Title: Tumor necrosis factor alpha-induced protein 8-like protein 3 (TNFAIP8L3), Homo sapiens

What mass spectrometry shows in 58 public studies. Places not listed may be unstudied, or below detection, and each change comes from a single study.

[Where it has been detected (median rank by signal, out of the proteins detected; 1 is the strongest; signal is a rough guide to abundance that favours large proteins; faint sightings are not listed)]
- high-grade glioma  rank 520 of 4600 (1 study)
- internal thoracic artery endothelial cells  rank 780 of 3000 (1 study)
- skeletal muscle fibers  rank 990 of 3200 (1 study)
- aortic smooth muscle cells  rank 1300 of 5300 (1 study)
- soleus muscle  rank 1800 of 5800 (1 study)
- coronary artery endothelial cells  rank 1800 of 3900 (2 studies, 1700 to 1900)
- dermal lymphatic endothelial cells  rank 2000 of 4600 (1 study)
- microglia  rank 2600 of 7200 (1 study)
- organotypic epidermis  rank 2500 of 6700 (1 study)
- colorectal tumor  rank 3200 of 10000 (1 study)
- articular chondrocytes  rank 2900 of 7200 (1 study)
- granulosa cells  rank 2300 of 4600 (1 study)
- bone marrow mesenchymal stem cells  rank 3000 of 7100 (1 study)
- femoral artery  rank 2200 of 3600 (1 study)
- hippocampus  rank 2600 of 4800 (1 study)
- endothelial cells  rank 2500 of 4300 (1 study)
- SUM159PT cells  rank 3100 of 6400 (2 studies, 1800 to 4300)
- THP-1 macrophages  rank 2900 of 5500 (5 studies, 1200 to 3300)
- brain microvascular endothelial cells  rank 3200 of 6500 (2 studies, 2700 to 3600)
- lung endothelial cells  rank 3800 of 8500 (1 study)
- dermal microvascular endothelial cells  rank 3300 of 6500 (1 study)
- synovial fibroblasts  rank 3200 of 6000 (1 study)
- epidermis of skin equivalent  rank 2500 of 3700 (1 study)
- kidney endothelial cells  rank 3800 of 8500 (1 study)
- THP-1 macrophages (Homo sapiens with Vaccinia virus)  rank 3600 of 7200 (1 study)
- liver endothelial cells  rank 3900 of 8400 (1 study)
- iPSC-derived macrophages  rank 4100 of 9100 (1 study)
- mesenchymal stem cells  rank 3400 of 6300 (1 study)
- hippocampal graft (Homo sapiens with Mus musculus)  rank 3800 of 7600 (1 study)
- skin organoid epidermis  rank 3800 of 7100 (1 study)
- aortic endothelial cells  rank 3600 of 6100 (2 studies, 2100 to 5000)
- carotid atherosclerotic plaque  rank 3000 of 4400 (1 study)
- synovial membrane  rank 3800 of 7000 (1 study)
- HUVEC  rank 3700 of 6500 (3 studies, 3000 to 4100)
- cardiac endothelial cells  rank 4400 of 8400 (1 study)
- brain endothelial cells  rank 4500 of 8500 (1 study)
- cerebral cortex  rank 3700 of 5600 (1 study)
- pleura  rank 3700 of 5500 (1 study)
- dermal fibroblasts  rank 4100 of 6700 (2 studies, 2600 to 5700)
- mammary xenograft tumor (Homo sapiens with Mus musculus)  rank 4700 of 8100 (1 study)
- blood outgrowth endothelial cells  rank 4800 of 8300 (1 study)
- lung  rank 4900 of 8300 (2 studies, 3900 to 5800)
- endothelial colony forming cells  rank 4900 of 8300 (1 study)
- pericytes (Homo sapiens with Human immunodeficiency virus 1 with Severe acute respiratory syndrome coronavirus 2)  rank 4500 of 6500 (1 study)
- prefrontal cortex  rank 5300 of 8500 (1 study)
- Merkel cell carcinoma xenograft tumor (Homo sapiens with Mus musculus)  rank 7100 of 11000 (1 study)

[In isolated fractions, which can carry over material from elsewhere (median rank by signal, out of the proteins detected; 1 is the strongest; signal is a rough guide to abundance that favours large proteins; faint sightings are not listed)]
- BEAS-2B cells, cytoplasm  rank 640 of 3800 (1 study)

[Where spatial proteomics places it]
- cytosol  SGBS preadipocytes

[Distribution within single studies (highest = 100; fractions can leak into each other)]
- HCC1187 cells 100, HCC70 cells 20, HCC1937 cells 20, BT-549 cells 19, down to MCF7 cells 13

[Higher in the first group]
- long-term estrogen deprivation vs parental regular medium [human MCF7 breast cancer cells]: 11-fold (n=3)
- PMA-differentiated M0 macrophages vs undifferentiated THP-1 monocytes [PMA-differentiated human THP-1 macrophages vs human THP-1 cells]: quantified only in M0 (n=3)
- DON vs untreated [human U1 promonocytic cells latently infected with HIV-1]: 1.6-fold (n=3)
- DON plus prostratin vs untreated [human U1 promonocytic cells latently infected with HIV-1]: 1.5-fold (n=3)
- DON plus prostratin vs untreated [human U937 promonocytic cells]: 1.5-fold (n=3)
- laminar shear stress vs static [human umbilical vein endothelial cells (HUVEC) cultured under flow or static conditions]: 2-fold (n=4)

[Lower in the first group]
- iPSC 201B7 vs parental dermal fibroblasts [human induced pluripotent stem cells 201B7 vs human dermal fibroblasts HDF1388 in culture]: quantified only in Fibroblasts (n=3)
- differentiation day 3 (72 h) vs proliferating myoblasts (day -1) [immortalized human KM155C25 skeletal muscle satellite cells]: 1.4-fold (n=3)
- differentiation day 4 (96 h) vs proliferating myoblasts (day -1) [immortalized human KM155C25 skeletal muscle satellite cells]: 1.4-fold (n=3)
- lung tumor vs normal tumor-adjacent tissue [lung tissue of non-small cell lung cancer patients]: 1.7-fold (n=25)
- large cell carcinoma vs adenocarcinoma [early-stage non-small cell lung cancer tumours]: 1.3-fold (n=22)
- day 10 vs day 1 of differentiation, without IGF1 [primary human myotubes differentiated in culture from skeletal muscle myoblasts in serum-free medium]: 2.3-fold (n=4)
- MVA infection (12 h) vs mock-infected (12 h) [PMA-differentiated human THP-1 macrophages]: 1.6-fold (n=2)
- MVA infection with cytosine arabinoside (12 h) vs mock-infected (12 h) [PMA-differentiated human THP-1 macrophages]: 1.6-fold (n=2)

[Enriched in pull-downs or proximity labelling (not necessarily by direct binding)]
- 3D spheres enriched for cancer stem cells vs adherent 2D culture [primary high-grade serous ovarian cancer cells derived from patient ascites and cultured ex vivo]: 2-fold (n=10)

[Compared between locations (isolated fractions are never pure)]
- immortalized HCMEC/D3 cells vs primary HBMVEC [Homo sapiens]: 1.7-fold lower (n=3)
- HUVECs vs iPSCs [Homo sapiens]: quantified only in HUVEC (n=3)
- fibroblast-like synoviocytes vs mesenchymal stromal cells [Homo sapiens]: 3.6-fold higher (n=5)